BioID neighbourhood of ADAR1 p110 in human Flp-In T-REx 293 cells transfected with poly(I:C)

ADAR1 p110 fused to the promiscuous biotin ligase BirA* was expressed in human Flp-In T-REx 293 cells, and biotinylated proteins were captured on streptavidin and compared with a BirA-GFP control. Both lines were transfected with high-molecular-weight poly(I:C) (0.3 µg/ml, LyoVec), a synthetic double-stranded RNA that mimics viral infection and triggers innate immune sensing.

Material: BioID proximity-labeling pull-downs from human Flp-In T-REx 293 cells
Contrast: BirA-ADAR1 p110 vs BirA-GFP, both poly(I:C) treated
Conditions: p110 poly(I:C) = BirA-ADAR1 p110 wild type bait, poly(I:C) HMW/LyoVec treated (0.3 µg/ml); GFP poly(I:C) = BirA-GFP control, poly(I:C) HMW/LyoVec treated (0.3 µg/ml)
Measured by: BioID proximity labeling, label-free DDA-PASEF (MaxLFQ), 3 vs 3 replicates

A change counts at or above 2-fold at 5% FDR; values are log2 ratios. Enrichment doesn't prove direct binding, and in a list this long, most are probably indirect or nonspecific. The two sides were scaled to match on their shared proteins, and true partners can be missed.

Of 796 proteins compared, 160 were enriched.

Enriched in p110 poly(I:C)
gene	accession	protein_name	log2_fold_change
ADAR	P55265	Double-stranded RNA-specific adenosine deaminase	+6.7
ILF3	Q12906	Interleukin enhancer-binding factor 3	+4.0
ZFR	Q96KR1	Zinc finger RNA-binding protein	+3.2
DDX10	Q13206	Probable ATP-dependent RNA helicase DDX10	+3.1
NCL	P19338	Nucleolin	+2.5
MKI67	P46013	Proliferation marker protein Ki-67	+2.3
DNTTIP2	Q5QJE6	Deoxynucleotidyltransferase terminal-interacting protein 2	+2.1
XRN2	Q9H0D6	5'-3' exoribonuclease 2	+1.9
RBM33	Q96EV2	RNA-binding protein 33	+1.8
DHX9	Q08211	ATP-dependent RNA helicase A	+1.6
EXOSC10	Q01780	Exosome complex component 10	+1.6
EXOSC9	Q06265	Exosome complex component RRP45	+1.6
NONO	Q15233	Non-POU domain-containing octamer-binding protein	+1.5
DDX21	Q9NR30	Nucleolar RNA helicase 2	+1.4
NKRF	O15226	NF-kappa-B-repressing factor	+1.3
STEEP1	Q9H5V9	STING ER exit protein	+1.3
YLPM1	P49750	YLP motif-containing protein 1	+1.2
DDX39B	Q13838	Spliceosome RNA helicase DDX39B	+1.2
DHX15	O43143	ATP-dependent RNA helicase DHX15	+1.2
EIF3D	O15371	Eukaryotic translation initiation factor 3 subunit D	+1.1
HEATR1	Q9H583	HEAT repeat-containing protein 1	+1.1
NPM1	P06748	Nucleophosmin	+1.1
HNRNPK	P61978	Heterogeneous nuclear ribonucleoprotein K	+1.1
HNRNPU	Q00839	Heterogeneous nuclear ribonucleoprotein U	+1.1
TUBB4B	P68371	Tubulin beta-4B chain	+1.1
ACLY	P53396	ATP-citrate synthase	+1.0
GNL2	Q13823	Nucleolar GTP-binding protein 2	+1.0
ATP2A2	P16615	Sarcoplasmic/endoplasmic reticulum calcium ATPase 2	+1.0
FAU	P62861	Ubiquitin-like FUBI-ribosomal protein eS30 fusion protein	+1.0
STAU1	O95793	Double-stranded RNA-binding protein Staufen homolog 1	+1.0

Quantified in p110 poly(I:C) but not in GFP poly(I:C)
gene	accession	description	replicates_detected
TRIR	Q9BQ61	Telomerase RNA component interacting RNase	3/3
NEFL	P07196	Neurofilament light polypeptide	3/3
UTP20	O75691	Small subunit processome component 20 homolog	3/3
NOL11	Q9H8H0	Nucleolar protein 11	3/3
RPL11	P62913	Large ribosomal subunit protein uL5	3/3
STRBP	Q96SI9	Spermatid perinuclear RNA-binding protein	3/3
ZNF346	Q9UL40	Zinc finger protein 346	3/3
WDR43	Q15061	WD repeat-containing protein 43	3/3
PARG	Q86W56	Poly(ADP-ribose) glycohydrolase	3/3
STT3A	P46977	Dolichyl-diphosphooligosaccharide--protein glycosyltransferase subunit STT3A	3/3
KIF20B	Q96Q89	Kinesin-like protein KIF20B	3/3
SRFBP1	Q8NEF9	Serum response factor-binding protein 1	3/3
POP1	Q99575	Ribonucleases P/MRP protein subunit POP1	3/3
NVL	O15381	Nuclear valosin-containing protein-like	3/3
PES1	O00541	Pescadillo homolog	3/3
SPAG7	O75391	Sperm-associated antigen 7	3/3
CRNKL1	Q9BZJ0	Crooked neck-like protein 1	3/3
ZNF207	O43670	BUB3-interacting and GLEBS motif-containing protein ZNF207	3/3
SDAD1	Q9NVU7	Protein SDA1 homolog	3/3
SMNDC1	O75940	Survival of motor neuron-related-splicing factor 30	3/3
SLU7	O95391	Pre-mRNA-splicing factor SLU7	3/3
NCBP3	Q53F19	Nuclear cap-binding protein subunit 3	3/3
WDR36	Q8NI36	WD repeat-containing protein 36	3/3
PRCC	Q92733	Proline-rich protein PRCC	3/3
HACD3	Q9P035	Very-long-chain (3R)-3-hydroxyacyl-CoA dehydratase 3	3/3
STAU2	Q9NUL3	Double-stranded RNA-binding protein Staufen homolog 2	3/3
NOL8	Q76FK4	Nucleolar protein 8	3/3
FAM50A	Q14320	Protein FAM50A	3/3
TRMT1L	Q7Z2T5	tRNA (guanine(27)-N(2))-dimethyltransferase	3/3
ZCCHC8	Q6NZY4	Zinc finger CCHC domain-containing protein 8	3/3
USP36	Q9P275	Ubiquitin carboxyl-terminal hydrolase 36	3/3
RRS1	Q15050	Ribosome biogenesis regulatory protein homolog	3/3
PHF10	Q8WUB8	PHD finger protein 10	3/3
SMCHD1	A6NHR9	Structural maintenance of chromosomes flexible hinge domain-containing protein 1	3/3
PRPF4	O43172	U4/U6 small nuclear ribonucleoprotein Prp4	3/3
ELOA	Q14241	Elongin-A	3/3
DGCR8	Q8WYQ5	Microprocessor complex subunit DGCR8	3/3
WRN	Q14191	Bifunctional 3'-5' exonuclease/ATP-dependent helicase WRN	3/3
DDX50	Q9BQ39	ATP-dependent RNA helicase DDX50	3/3
RNF213	Q63HN8	E3 ubiquitin-protein ligase RNF213	3/3
SNRPD3	P62318	Small nuclear ribonucleoprotein Sm D3	3/3
RFC1	P35251	Replication factor C subunit 1	3/3
ZNF106	Q9H2Y7	Zinc finger protein 106	3/3
PDCD4	Q53EL6	Programmed cell death protein 4	3/3
NOP53	Q9NZM5	Ribosome biogenesis protein NOP53	3/3
DDX31	Q9H8H2	ATP-dependent DNA helicase DDX31	3/3
NOP14	P78316	Nucleolar protein 14	3/3
NOL6	Q9H6R4	Nucleolar protein 6	3/3
WBP11	Q9Y2W2	WW domain-binding protein 11	3/3
CWF19L2	Q2TBE0	CWF19-like protein 2	3/3
SLX9	Q9NSI2	Ribosome biogenesis protein SLX9 homolog	3/3
NOL10	Q9BSC4	Nucleolar protein 10	3/3
RRP15	Q9Y3B9	RRP15-like protein	3/3
PMS1	P54277	PMS1 protein homolog 1	3/3
DDX41	Q9UJV9	Probable ATP-dependent RNA helicase DDX41	3/3
SEC24C	P53992	Protein transport protein Sec24C	3/3
MPHOSPH10	O00566	U3 small nucleolar ribonucleoprotein protein MPP10	3/3
HERC5	Q9UII4	E3 ISG15--protein ligase HERC5	3/3
SAMHD1	Q9Y3Z3	Deoxynucleoside triphosphate triphosphohydrolase SAMHD1	3/3
HSP90B1	P14625	Endoplasmin	3/3
MAT2A	P31153	S-adenosylmethionine synthase isoform type-2	3/3
PYGL	P06737	Glycogen phosphorylase, liver form	3/3
WBP4	O75554	WW domain-binding protein 4	3/3
CEBPZ	Q03701	CCAAT/enhancer-binding protein zeta	3/3
KRR1	Q13601	KRR1 small subunit processome component homolog	3/3
DDX54	Q8TDD1	ATP-dependent RNA helicase DDX54	3/3
RBM19	Q9Y4C8	Probable RNA-binding protein 19	3/3
ALYREF	Q86V81	THO complex subunit 4	3/3
BLM	P54132	RecQ-like DNA helicase BLM	3/3
NXF1	Q9UBU9	Nuclear RNA export factor 1	3/3
SRPK2	P78362	SRSF protein kinase 2	3/3
ACSL4	O60488	Long-chain-fatty-acid--CoA ligase 4	3/3
POLDIP3	Q9BY77	Polymerase delta-interacting protein 3	3/3
TPP2	P29144	Tripeptidyl-peptidase 2	3/3
MTREX	P42285	Exosome RNA helicase MTR4	3/3
PNP	P00491	Purine nucleoside phosphorylase	3/3
DDX49	Q9Y6V7	Probable ATP-dependent RNA helicase DDX49	3/3
HSPA5	P11021	Endoplasmic reticulum chaperone BiP	3/3
ZC3H4	Q9UPT8	Zinc finger CCCH domain-containing protein 4	3/3
ZFC3H1	O60293	Zinc finger C3H1 domain-containing protein	3/3
XPO5	Q9HAV4	Exportin-5	3/3
NCKAP1	Q9Y2A7	Nck-associated protein 1	3/3
DDX55	Q8NHQ9	ATP-dependent RNA helicase DDX55	3/3
RAB5C	P51148	Ras-related protein Rab-5C	3/3
FRG1	Q14331	Protein FRG1	3/3
REXO4	Q9GZR2	RNA exonuclease 4	3/3
GPKOW	Q92917	G-patch domain and KOW motifs-containing protein	3/3
PARN	O95453	Poly(A)-specific ribonuclease PARN	3/3
POLD1	P28340	DNA polymerase delta catalytic subunit	3/3
GANAB	Q14697	Neutral alpha-glucosidase AB	3/3
SRPRA	P08240	Signal recognition particle receptor subunit alpha	3/3
API5	Q9BZZ5	Apoptosis inhibitor 5	3/3
ANLN	Q9NQW6	Anillin	3/3
NUP188	Q5SRE5	Nucleoporin NUP188	3/3
CDK11B	P21127	Cyclin-dependent kinase 11B	3/3
NPEPPS	P55786	Puromycin-sensitive aminopeptidase	3/3
RECQL	P46063	ATP-dependent DNA helicase Q1	3/3
RBM20	Q5T481	RNA-binding protein 20	3/3
EMC1	Q8N766	ER membrane protein complex subunit 1	3/3
NSRP1	Q9H0G5	Nuclear speckle splicing regulatory protein 1	3/3
SRRM1	Q8IYB3	Serine/arginine repetitive matrix protein 1	3/3
SRSF10	O75494	Serine/arginine-rich splicing factor 10	3/3
PABPN1	Q86U42	Polyadenylate-binding protein 2	3/3
AATF	Q9NY61	Protein AATF	3/3
KRI1	Q8N9T8	Protein KRI1 homolog	3/3
RNMT	O43148	mRNA cap guanine-N(7) methyltransferase	3/3
TEX10	Q9NXF1	Testis-expressed protein 10	3/3
HSD17B10	Q99714	3-hydroxyacyl-CoA dehydrogenase type-2	3/3
MOV10	Q9HCE1	Helicase MOV-10	3/3
ILKAP	Q9H0C8	Integrin-linked kinase-associated serine/threonine phosphatase 2C	3/3
BTAF1	O14981	TATA-binding protein-associated factor 172	3/3
SSR4	P51571	Translocon-associated protein subunit delta	3/3
RSBN1	Q5VWQ0	Lysine-specific demethylase 9	3/3
GEMIN4	P57678	Gem-associated protein 4	3/3
NNT	Q13423	NAD(P) transhydrogenase, mitochondrial	3/3
GTF2E2	P29084	Transcription initiation factor IIE subunit beta	3/3
ILF2	Q12905	Interleukin enhancer-binding factor 2	3/3
BIRC6	Q9NR09	Dual E2 ubiquitin-conjugating enzyme/E3 ubiquitin-protein ligase BIRC6	3/3
XPOT	O43592	Exportin-T	3/3
NUP160	Q12769	Nuclear pore complex protein Nup160	3/3
BOLA2	Q9H3K6	BolA-like protein 2	3/3
DDOST	P39656	Dolichyl-diphosphooligosaccharide--protein glycosyltransferase 48 kDa subunit	3/3
ASS1	P00966	Argininosuccinate synthase	3/3
ZNF281	Q9Y2X9	Zinc finger protein 281	3/3
DHX8	Q14562	ATP-dependent RNA helicase DHX8	3/3
RPL7L1	Q6DKI1	Ribosomal protein uL30-like	3/3
MEF2D	Q14814	Myocyte-specific enhancer factor 2D	3/3
DRG2	P55039	Developmentally-regulated GTP-binding protein 2	3/3
SKIC3	Q6PGP7	Superkiller complex protein 3	3/3
WDR75	Q8IWA0	WD repeat-containing protein 75	3/3

Besides the bait itself, the largest measured fold changes are for ILF3, ZFR and DDX10, all RNA-binding proteins. RNA decay enzymes, namely the exosome subunits EXOSC9 and EXOSC10 and the 5'-3' exonuclease XRN2, sit alongside many nucleolar ribosome-biogenesis factors such as NOL11, UTP20, WDR43 and HEATR1.